## phzB2, Phenazine biosynthesis protein PhzB 2 in Pseudomonas aeruginosa

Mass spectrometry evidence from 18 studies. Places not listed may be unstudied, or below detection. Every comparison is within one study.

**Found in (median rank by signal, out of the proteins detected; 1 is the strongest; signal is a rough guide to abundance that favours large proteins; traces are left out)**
cultured cells | #450 of 2800 (13 studies, middle half 250 to 980)
pellicle biofilm | #410 of 1800 (1 study)
cultured cells (Pseudomonas aeruginosa with Pseudomonas phage phiKZ) | #1100 of 3300 (1 study)

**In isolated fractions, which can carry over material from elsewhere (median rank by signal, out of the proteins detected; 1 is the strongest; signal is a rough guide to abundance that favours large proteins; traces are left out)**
cultured cells, membranes | #160 of 3600 (1 study)
cultured cells, soluble fraction | #360 of 2200 (1 study)
cultured cells, cell surface | #250 of 930 (1 study)

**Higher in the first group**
Pseudomonas aeruginosa PA14 liquid cultures | 6 h vs 1 h of growth | 3.6× (n=4)
Pseudomonas aeruginosa PA14 liquid cultures | 10 h vs 1 h of growth | 4.6× (n=4)

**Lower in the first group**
Pseudomonas aeruginosa PA14 cultures | SsoPox W263I lactonase vs inactive SsoPox 5A8 | 47× (n=4)
Pseudomonas aeruginosa PA14 cultures | GcL lactonase vs inactive SsoPox 5A8 | 30× (n=4)
Pseudomonas aeruginosa PA14 cultures | SsoPox W263I plus GcL lactonases vs inactive SsoPox 5A8 | 48× (n=4)
Pseudomonas aeruginosa PA14 cells grown in metal-replete chemically defined medium | 10 µM calprotectin vs untreated | 3× (n=5)
Pseudomonas aeruginosa cultured in LB medium to early stationary phase | oxaborole-resistant mutant 5 vs wild type | 6× (n=4)
Pseudomonas aeruginosa cultured in LB medium to early stationary phase | oxaborole-resistant mutant 10 vs wild type | 4.9× (n=4)
Pseudomonas aeruginosa cultured in LB medium to early stationary phase | oxaborole-resistant mutant 11 vs wild type | quantified only in Wild type (n=4)
Pseudomonas aeruginosa UCBPP-PA14 cells in MOPS minimal medium | 24 h carbon starvation (after nitrogen starvation) vs 48 h nitrogen starvation | 5.2× (n=4)
Pseudomonas aeruginosa UCBPP-PA14 cells in MOPS minimal medium | nutrient-replete growth vs 48 h nitrogen starvation | 66× (n=4)
Pseudomonas aeruginosa PA14 liquid cultures | 3 h vs 1 h of growth | 6.5× (n=4)
Pseudomonas aeruginosa PAO1 cells | 10 µM D3 vs DMSO | 1.5× (n=4)